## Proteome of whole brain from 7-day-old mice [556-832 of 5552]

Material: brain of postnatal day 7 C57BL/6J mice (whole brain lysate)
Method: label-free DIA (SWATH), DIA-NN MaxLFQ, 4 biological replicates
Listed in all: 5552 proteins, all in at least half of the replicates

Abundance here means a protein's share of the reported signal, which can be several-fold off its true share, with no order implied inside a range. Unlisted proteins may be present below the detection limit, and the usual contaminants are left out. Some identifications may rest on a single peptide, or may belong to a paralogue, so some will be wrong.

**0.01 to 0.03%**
Aars1 (Alanine--tRNA ligase, cytoplasmic) [Q8BGQ7]; Abat (4-aminobutyrate aminotransferase, mitochondrial) [P61922]; Abi2 (Abl interactor 2) [P62484]; Acaa1a (3-ketoacyl-CoA thiolase A, peroxisomal) [Q921H8]; Acly (ATP-citrate synthase) [Q91V92]; Acsl6 (Long-chain-fatty-acid--CoA ligase 6) [Q91WC3]; Actn4/Actn1 (Alpha-actinin-4) [P57780]; Actr3 (Actin-related protein 3) [Q99JY9]; Add1 (Alpha-adducin) [Q9QYC0]; Adh5 (Alcohol dehydrogenase class-3) [P28474]; Agk (Acylglycerol kinase, mitochondrial) [Q9ESW4].
Ahcyl2/Ahcyl1 (Putative adenosylhomocysteinase 3) [Q68FL4]; Akr1a1 (Aldo-keto reductase family 1 member A1) [Q9JII6]; Akr1e2 (1,5-anhydro-D-fructose reductase) [Q9DCT1]; Alcam (CD166 antigen) [Q61490]; Aldh1l1 (Cytosolic 10-formyltetrahydrofolate dehydrogenase) [Q8R0Y6]; Aldh1l2/Aldh1l1 (Mitochondrial 10-formyltetrahydrofolate dehydrogenase) [Q8K009]; Aldh5a1 (Succinate-semialdehyde dehydrogenase, mitochondrial) [Q8BWF0]; Aldoart2 (Fructose-bisphosphate aldolase) [A6ZI47]; Anp32a/Anp32b (Acidic leucine-rich nuclear phosphoprotein 32 family member A) [O35381]; Anxa5 (Annexin A5) [P48036]; Ap1g1 (AP-1 complex subunit gamma-1) [P22892].
Apoe (Apolipoprotein E) [P08226]; Arl6ip5 (PRA1 family protein 3) [Q8R5J9]; Atl1 (Atlastin-1) [Q8BH66]; Atp6v1c1 (V-type proton ATPase subunit C 1) [Q9Z1G3]; Atp6v1e1 (V-type proton ATPase subunit E 1) [P50518]; Atp6v1h (V-type proton ATPase subunit H) [Q8BVE3]; Atp9a (Probable phospholipid-transporting ATPase IIA) [O70228]; C1qbp (Complement component 1 Q subcomponent-binding protein, mitochondrial) [O35658]; Cacna2d1 (Voltage-dependent calcium channel subunit alpha-2/delta-1) [O08532]; Cadm3 (Cell adhesion molecule 3) [Q99N28]; Cadps (Calcium-dependent secretion activator 1) [Q80TJ1].
Cap1/Cap2 (Adenylyl cyclase-associated protein 1) [P40124]; Capzb (F-actin-capping protein subunit beta) [P47757]; Casp3 (Caspase-3) [P70677]; Cat (Catalase) [P24270]; Cbr1 (Carbonyl reductase [NADPH] 1) [P48758]; Cd47 (Leukocyte surface antigen CD47) [Q61735]; Cdh13 (Cadherin-13) [Q9WTR5]; Cdh2 (Cadherin-2) [P15116]; Cds2 (Phosphatidate cytidylyltransferase 2) [Q99L43]; Cirbp (Cold-inducible RNA-binding protein) [P60824]; Ckm/Ckb (Creatine kinase M-type) [P07310].
Cltb (Clathrin light chain B) [Q6IRU5]; Cnrip1 (CB1 cannabinoid receptor-interacting protein 1) [Q5M8N0]; Col1a1 (Collagen alpha-1(I) chain) [P11087]; Coro1a (Coronin-1A) [O89053]; Coro1c (Coronin-1C) [Q9WUM4]; Crip2 (Cysteine-rich protein 2) [Q9DCT8]; Ctnna2 (Catenin alpha-2) [Q61301]; Ctnnd2/Pkp4 (Catenin delta-2) [O35927]; Cttn (Src substrate cortactin) [Q60598]; Cycs (Cytochrome c, somatic) [P62897]; Cyfip2/Cyfip1 (Cytoplasmic FMR1-interacting protein 2) [Q5SQX6].
Dbi (Acyl-CoA-binding protein) [P31786]; Dbn1 (Drebrin) [Q9QXS6]; Dclk2 (Serine/threonine-protein kinase DCLK2) [Q6PGN3]; Dctn2 (Dynactin subunit 2) [Q99KJ8]; Ddah2/Ddah1 (Putative hydrolase DDAH2) [Q99LD8]; Ddx39b (Spliceosome RNA helicase Ddx39b) [Q9Z1N5]; Ddx3y/Ddx3x (ATP-dependent RNA helicase DDX3Y) [Q62095]; Dnaja2 (DnaJ homolog subfamily A member 2) [Q9QYJ0]; Dpp6 (A-type potassium channel modulatory protein DPP6) [Q9Z218]; Dynlrb1 (Dynein light chain roadblock-type 1) [P62627]; E0CYV9 (Uncharacterized protein C4orf54 homolog).
Echs1 (Enoyl-CoA hydratase, mitochondrial) [Q8BH95]; Eif4a3 (Eukaryotic initiation factor 4A-III) [Q91VC3]; Eif4h (Eukaryotic translation initiation factor 4H) [Q9WUK2]; Elavl2/Elavl3/Elavl4 (ELAV-like protein 2) [Q60899]; Elavl3 (ELAV-like protein 3) [Q60900]; Elob (Elongin-B) [P62869]; Eno2 (Gamma-enolase) [P17183]; Ergic1 (Endoplasmic reticulum-Golgi intermediate compartment protein 1) [Q9DC16]; Erp29 (Endoplasmic reticulum resident protein 29) [P57759]; Esd (S-formylglutathione hydrolase) [Q9R0P3]; Etfb (Electron transfer flavoprotein subunit beta) [Q9DCW4].
Farp1 (FERM, ARHGEF and pleckstrin domain-containing protein 1) [F8VPU2]; Farsb (Phenylalanine--tRNA ligase beta subunit) [Q9WUA2]; Fis1 (Mitochondrial fission 1 protein) [Q9CQ92]; Fkbp2 (Peptidyl-prolyl cis-trans isomerase FKBP2) [P45878]; Fxyd6 (FXYD domain-containing ion transport regulator 6) [Q9D164]; Gabarapl2 (Gamma-aminobutyric acid receptor-associated protein-like 2) [P60521]; Gabrb3 (Gamma-aminobutyric acid receptor subunit beta-3) [P63080]; Ganab (Neutral alpha-glucosidase AB) [Q8BHN3]; Gars1 (Glycine--tRNA ligase) [Q9CZD3]; Gatd3 (Glutamine amidotransferase-like class 1 domain-containing protein 3, mitochondrial) [Q9D172]; Gda (Guanine deaminase) [Q9R111].
Gdap1 (Ganglioside-induced differentiation-associated protein 1) [O88741]; Gdpd1 (Lysophospholipase D GDPD1) [Q9CRY7]; Get3 (ATPase GET3) [O54984]; Glo1 (Lactoylglutathione lyase) [Q9CPU0]; Gna13 (Guanine nucleotide-binding protein subunit alpha-13) [P27601]; Gnai3 (Guanine nucleotide-binding protein G(i) subunit alpha-3) [Q9DC51]; Gnas (Guanine nucleotide-binding protein G(s) subunit alpha isoforms XLas) [Q6R0H7]; Gnaz/Gna11/Gnaq/… (Guanine nucleotide-binding protein G(z) subunit alpha) [O70443]; Gng7 (Guanine nucleotide-binding protein G(I)/G(S)/G(O) subunit gamma-7) [Q61016]; Gpd1l (Glycerol-3-phosphate dehydrogenase 1-like protein) [Q3ULJ0]; Gpd2 (Glycerol-3-phosphate dehydrogenase, mitochondrial) [Q64521].
Gpi (Glucose-6-phosphate isomerase) [P06745]; Gprin1 (G protein-regulated inducer of neurite outgrowth 1) [Q3UNH4]; Gria1/Gria2 (Glutamate receptor 1) [P23818]; Gria2 (Glutamate receptor 2) [P23819]; Grm2/Grm3 (Metabotropic glutamate receptor 2) [Q14BI2]; Grm3 (Metabotropic glutamate receptor 3) [Q9QYS2]; Gsk3a/Gsk3b (Glycogen synthase kinase-3 alpha) [Q2NL51]; Gsk3b (Glycogen synthase kinase-3 beta) [Q9WV60]; Gstm5 (Glutathione S-transferase Mu 5) [P48774]; Gstp1 (Glutathione S-transferase P 1) [P19157]; Hacd3 (Very-long-chain (3R)-3-hydroxyacyl-CoA dehydratase 3) [Q8K2C9].
Hadhb (Trifunctional enzyme subunit beta, mitochondrial) [Q99JY0]; Hars1/Hars2 (Histidine--tRNA ligase, cytoplasmic) [Q61035]; Hck/Lyn/Fyn/… (Tyrosine-protein kinase HCK) [P08103]; Hdgf/Hdgfl2/Psip1/… (Hepatoma-derived growth factor) [P51859]; Hm13 (Signal peptide peptidase) [Q9D8V0]; Hmgb1 (High mobility group protein B1) [P63158]; Hnrnpr (Heterogeneous nuclear ribonucleoprotein R) [Q8VHM5]; Hsd17b10 (3-hydroxyacyl-CoA dehydrogenase type-2) [O08756]; Hsd17b4 (Peroxisomal multifunctional enzyme type 2) [P51660]; Hsph1 (Heat shock protein 105 kDa) [Q61699]; Hyou1 (Hypoxia up-regulated protein 1) [Q9JKR6].
Idh2 (Isocitrate dehydrogenase [NADP], mitochondrial) [P54071]; Khdrbs1 (KH domain-containing, RNA-binding, signal transduction-associated protein 1) [Q60749]; Khdrbs3 (KH domain-containing, RNA-binding, signal transduction-associated protein 3) [Q9R226]; Kif2a (Kinesin-like protein KIF2A) [P28740]; Kif5c/Kif5a/Kif5b (Kinesin heavy chain isoform 5C) [P28738]; Kpnb1 (Importin subunit beta-1) [P70168]; Lrp1 (Prolow-density lipoprotein receptor-related protein 1) [Q91ZX7]; Lxn (Latexin) [P70202]; Macf1 (Microtubule-actin cross-linking factor 1, isoforms 1/2/3/4) [Q9QXZ0]; Magee2 (MAGE family member E2) [Q52KG3]; Mal2 (Protein MAL2) [Q8BI08].
Maob (Amine oxidase [flavin-containing] B) [Q8BW75]; Map1a (Microtubule-associated protein 1A) [Q9QYR6]; Mapre2 (Microtubule-associated protein RP/EB family member 2) [Q8R001]; Mgst3 (Glutathione S-transferase 3, mitochondrial) [Q9CPU4]; Mpc2 (Mitochondrial pyruvate carrier 2) [Q9D023]; Mtarc2 (Mitochondrial amidoxime reducing component 2) [Q922Q1]; Mtch1 (Mitochondrial carrier homolog 1) [Q791T5]; Mtpn (Myotrophin) [P62774]; Myef2 (Myelin expression factor 2) [Q8C854]; Myh10/Myh9 (Myosin-10) [Q61879]; Myl6 (Myosin light polypeptide 6) [Q60605].
Myo5a (Unconventional myosin-Va) [Q99104]; Naip5 (Baculoviral IAP repeat-containing protein 1e) [Q9R016]; Nap1l1 (Nucleosome assembly protein 1-like 1) [P28656]; Nars1 (Asparagine--tRNA ligase, cytoplasmic) [Q8BP47]; Naxe (NAD(P)H-hydrate epimerase) [Q8K4Z3]; Ncam2 (Neural cell adhesion molecule 2) [O35136]; Ncan (Neurocan core protein) [P55066]; Ndrg3 (Protein NDRG3) [Q9QYF9]; Ndufa12 (NADH dehydrogenase [ubiquinone] 1 alpha subcomplex subunit 12) [Q7TMF3]; Ndufa2 (NADH dehydrogenase [ubiquinone] 1 alpha subcomplex subunit 2) [Q9CQ75]; Ndufa5 (NADH dehydrogenase [ubiquinone] 1 alpha subcomplex subunit 5) [Q9CPP6].
Ndufb3 (NADH dehydrogenase [ubiquinone] 1 beta subcomplex subunit 3) [Q9CQZ6]; Ndufb5 (NADH dehydrogenase [ubiquinone] 1 beta subcomplex subunit 5, mitochondrial) [Q9CQH3]; Ndufb6 (NADH dehydrogenase [ubiquinone] 1 beta subcomplex subunit 6) [Q3UIU2]; Ndufs4 (NADH dehydrogenase [ubiquinone] iron-sulfur protein 4, mitochondrial) [Q9CXZ1]; Ndufs5 (NADH dehydrogenase [ubiquinone] iron-sulfur protein 5) [Q99LY9]; Nedd8 (Ubiquitin-like protein NEDD8) [P29595]; Nefm (Neurofilament medium polypeptide) [P08553]; Nipsnap1 (Protein NipSnap homolog 1) [O55125]; Nol7 (U3 small nucleolar RNA-associated protein NOL7) [Q9D7Z3]; Nono (Non-POU domain-containing octamer-binding protein) [Q99K48]; Npepps (Puromycin-sensitive aminopeptidase) [Q11011].
Npm1 (Nucleophosmin) [Q61937]; Nsdhl (Sterol-4-alpha-carboxylate 3-dehydrogenase, decarboxylating) [Q9R1J0]; Nutf2 (Nuclear transport factor 2) [P61971]; Oat (Ornithine aminotransferase, mitochondrial) [P29758]; Opa1 (Dynamin-like GTPase OPA1, mitochondrial) [P58281]; Pa2g4 (Proliferation-associated protein 2G4) [P50580]; Pbdc1 (Protein PBDC1) [Q9D0B6]; Pcbp1 (Poly(rC)-binding protein 1) [P60335]; Pcsk1n (ProSAAS) [Q9QXV0]; Pea15 (Astrocytic phosphoprotein PEA-15) [Q62048]; Pfkl (ATP-dependent 6-phosphofructokinase, liver type) [P12382].
Pgam5 (Serine/threonine-protein phosphatase PGAM5, mitochondrial) [Q8BX10]; Pgd (6-phosphogluconate dehydrogenase, decarboxylating) [Q9DCD0]; Pgls (6-phosphogluconolactonase) [Q9CQ60]; Pgm2l1 (Glucose 1,6-bisphosphate synthase) [Q8CAA7]; Plxna1/Plxna2/Plxna4 (Plexin-A1) [P70206]; Pmpca (Mitochondrial-processing peptidase subunit alpha) [Q9DC61]; Ppp1cc (Serine/threonine-protein phosphatase PP1-gamma catalytic subunit) [P63087]; Ppp1r7 (Protein phosphatase 1 regulatory subunit 7) [Q3UM45]; Prdx6 (Peroxiredoxin-6) [O08709]; Prkacb (cAMP-dependent protein kinase catalytic subunit beta) [P68181]; Prkar2a/Prkar2b (cAMP-dependent protein kinase type II-alpha regulatory subunit) [P12367].
Prmt1 (Protein arginine N-methyltransferase 1) [Q9JIF0]; Psip1 (PC4 and SFRS1-interacting protein) [Q99JF8]; Psma2 (Proteasome subunit alpha type-2) [P49722]; Psma3 (Proteasome subunit alpha type-3) [O70435]; Psma5 (Proteasome subunit alpha type-5) [Q9Z2U1]; Psma6 (Proteasome subunit alpha type-6) [Q9QUM9]; Psmb1 (Proteasome subunit beta type-1) [O09061]; Psmb2 (Proteasome subunit beta type-2) [Q9R1P3]; Psmb6 (Proteasome subunit beta type-6) [Q60692]; Psmc1 (26S proteasome regulatory subunit 4) [P62192]; Psmc2 (26S proteasome regulatory subunit 7) [P46471].
Psmd12 (26S proteasome non-ATPase regulatory subunit 12) [Q9D8W5]; Psmd13 (26S proteasome non-ATPase regulatory subunit 13) [Q9WVJ2]; Psmd14 (26S proteasome non-ATPase regulatory subunit 14) [O35593]; Ptbp2 (Polypyrimidine tract-binding protein 2) [Q91Z31]; Ptn (Pleiotrophin) [P63089]; Rab18 (Ras-related protein Rab-18) [P35293]; Rab35 (Ras-related protein Rab-35) [Q6PHN9]; Rad23a/Rad23b (UV excision repair protein RAD23 homolog A) [P54726]; Rad23b (UV excision repair protein RAD23 homolog B) [P54728]; Raly (RNA-binding protein Raly) [Q64012]; Rap1gds1 (Rap1 GTPase-GDP dissociation stimulator 1) [E9Q912].
Reep5 (Receptor expression-enhancing protein 5) [Q60870]; Rims1 (Regulating synaptic membrane exocytosis protein 1) [Q99NE5]; Rpl17 (Large ribosomal subunit protein uL22) [Q9CPR4]; Rpl21 (Large ribosomal subunit protein eL21) [O09167]; Rpl23a (Large ribosomal subunit protein uL23) [P62751]; Rpl24 (Large ribosomal subunit protein eL24) [Q8BP67]; Rpl29 (Large ribosomal subunit protein eL29) [P47915]; Rpl36 (Large ribosomal subunit protein eL36) [P47964]; Rpl39 (Large ribosomal subunit protein eL39) [P62892]; Rpn2 (Dolichyl-diphosphooligosaccharide--protein glycosyltransferase subunit 2) [Q9DBG6]; Rps20 (Small ribosomal subunit protein uS10) [P60867].
Rufy3 (Protein RUFY3) [Q9D394]; Samm50 (Sorting and assembly machinery component 50 homolog) [Q8BGH2]; Sap18 (Histone deacetylase complex subunit SAP18) [O55128]; Sars1 (Serine--tRNA ligase, cytoplasmic) [P26638]; Sccpdh (Saccharopine dehydrogenase-like oxidoreductase) [Q8R127]; Scp2 (Sterol carrier protein 2) [P32020]; Scrn1 (Secernin-1) [Q9CZC8]; Sec61a1/Sec61a2 (Protein transport protein Sec61 subunit alpha isoform 1) [P61620]; Set (Protein SET) [Q9EQU5]; Sf3b1 (Splicing factor 3B subunit 1) [Q99NB9]; Sfxn1 (Sideroflexin-1) [Q99JR1].
Sh3bgrl3 (SH3 domain-binding glutamic acid-rich-like protein 3) [Q91VW3]; Skp1 (S-phase kinase-associated protein 1) [Q9WTX5]; Slc12a5 (Solute carrier family 12 member 5) [Q91V14]; Slc4a4/Slc4a10/Slc4a8 (Electrogenic sodium bicarbonate cotransporter 1) [O88343]; Slc6a6 (Sodium- and chloride-dependent taurine transporter) [O35316]; Slc7a5 (Large neutral amino acids transporter small subunit 1) [Q9Z127]; Slc8a1 (Sodium/calcium exchanger 1) [P70414]; Snap25 (Synaptosomal-associated protein 25) [P60879]; Snd1 (Staphylococcal nuclease domain-containing protein 1) [Q78PY7]; Snrnp200 (U5 small nuclear ribonucleoprotein 200 kDa helicase) [Q6P4T2]; Snrnp70 (U1 small nuclear ribonucleoprotein 70 kDa) [Q62376].
Snrpa (U1 small nuclear ribonucleoprotein A) [Q62189]; Snx3 (Sorting nexin-3) [O70492]; Sod2 (Superoxide dismutase [Mn], mitochondrial) [P09671]; Sptbn2 (Spectrin beta chain) [Q68FG2]; Srm (Spermidine synthase) [Q64674]; Ssr1 (Translocon-associated protein subunit alpha) [Q9CY50]; Stip1 (Stress-induced-phosphoprotein 1) [Q60864]; Stmn3 (Stathmin-3) [O70166]; Strap (Serine-threonine kinase receptor-associated protein) [Q9Z1Z2]; Stt3a/Stt3b (Dolichyl-diphosphooligosaccharide--protein glycosyltransferase subunit STT3A) [P46978]; Sub1 (Activated RNA polymerase II transcriptional coactivator p15) [P11031].
Sumo2 (Small ubiquitin-related modifier 2) [P61957]; Sv2a (Synaptic vesicle glycoprotein 2A) [Q9JIS5]; Syn2 (Synapsin-2) [Q64332]; Tagln3 (Transgelin-3) [Q9R1Q8]; Taldo1 (Transaldolase) [Q93092]; Tex2 (Testis-expressed protein 2) [Q6ZPJ0]; Timm9 (Mitochondrial import inner membrane translocase subunit Tim9) [Q9WV98]; Tmem30a (Cell cycle control protein 50A) [Q8VEK0]; Tmem65 (Transmembrane protein 65) [Q4VAE3]; Tmod2 (Tropomodulin-2) [Q9JKK7]; Tmx4 (Thioredoxin-related transmembrane protein 4) [Q8C0L0].
Tnc (Tenascin) [Q80YX1]; Tnik/Mink1 (Traf2 and NCK-interacting protein kinase) [P83510]; Tomm70 (Mitochondrial import receptor subunit TOM70) [Q9CZW5]; Top2b (DNA topoisomerase 2-beta) [Q64511]; Tra2b (Transformer-2 protein homolog beta) [P62996]; Tubb4a (Tubulin beta-4A chain) [Q9D6F9]; Txnl1 (Thioredoxin-like protein 1) [Q8CDN6]; U2af2 (Splicing factor U2AF 65 kDa subunit) [P26369]; Vapa (Vesicle-associated membrane protein-associated protein A) [Q9WV55]; Vapb/Vapa (Vesicle-associated membrane protein-associated protein B) [Q9QY76]; Vat1l (Synaptic vesicle membrane protein VAT-1 homolog-like) [Q80TB8].
Ybx1 (Y-box-binding protein 1) [P62960]; Ykt6 (Synaptobrevin homolog YKT6) [Q9CQW1].